== rpl-22 (Large ribosomal subunit protein eL22) in Caenorhabditis elegans ==

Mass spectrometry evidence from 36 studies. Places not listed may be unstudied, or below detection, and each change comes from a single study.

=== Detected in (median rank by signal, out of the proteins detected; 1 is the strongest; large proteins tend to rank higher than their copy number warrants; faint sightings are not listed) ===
- whole body; no. 96 of 4900 (10 studies, middle half 64 to 130)
- L4 larva; no. 88 of 3800 (2 studies, 72 to 100)
- adult worm; no. 69 of 2100 (1 study)
- whole organism; no. 100 of 3800 (7 studies, 16 to 230)
- gonad; no. 89 of 2500 (1 study)
- whole worm; no. 69 of 1400 (1 study)
- gravid adult; no. 130 of 3400 (1 study)
- intestine; no. 110 of 2100 (1 study)
- larva; no. 150 of 3300 (1 study)
- whole animal; no. 170 of 4300 (5 studies, 80 to 460)
- germline; no. 71 of 720 (1 study)
- embryo; no. 120 of 1900 (1 study)
- young adult; no. 270 of 3000 (4 studies, 140 to 570)
- dauer larva; no. 380 of 3100 (1 study)

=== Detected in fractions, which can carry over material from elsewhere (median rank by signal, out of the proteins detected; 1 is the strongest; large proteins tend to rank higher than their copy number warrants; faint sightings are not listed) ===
- L4 larva, mitochondria; no. 91 of 5900 (1 study)
- whole animal, polysomes; no. 66 of 2900 (1 study)
- whole animal, insoluble fraction; no. 100 of 3900 (1 study)
- whole-animal lysate, soluble fraction; no. 210 of 4000 (1 study)
- whole-animal lysate, insoluble fraction; no. 240 of 2700 (1 study)

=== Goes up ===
- whole daf-2(e1370) mutant Caenorhabditis elegans larvae | L3 larvae (exiting dauer) vs dauer larvae | 3.7-fold (n=3)
- insoluble fraction of lysate from non-synchronized hsp-17 deletion Caenorhabditis elegans heated at 37 °C | added Hsp16.2 vs no added chaperone | 5-fold (n=4)

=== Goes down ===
- single whole adult Caenorhabditis elegans worms | adult day 10 vs adult day 1 | 3.8-fold (n=10)
- single whole adult Caenorhabditis elegans worms | adult day 5 vs adult day 1 | 2.8-fold (n=11)
- whole adult C. elegans worms | day 5 vs day 1 of adulthood, wild type | 2.6-fold (n=4)
- whole adult C. elegans worms | day 15 vs day 1 of adulthood, wild type | 3.1-fold (n=4)
- whole adult C. elegans worms | daf-2(e1370) vs wild type, both at day 15 of adulthood | 1.9-fold (n=4)
- whole adult Caenorhabditis elegans worms fed E. coli HT115 | tif-1A RNAi vs control RNAi at adult day 12 | 1.9-fold (n=5)
- whole adult Caenorhabditis elegans worms fed E. coli HT115 | adult day 12 vs adult day 2, both control RNAi | 1.8-fold (n=5)

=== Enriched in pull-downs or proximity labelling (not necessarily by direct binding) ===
- TurboID proximity-labelling pull-downs from adult Caenorhabditis elegans | TurboID::PRG-1 pull-down vs TurboID::PIE-1 3'UTR control | 2.5-fold (n=3)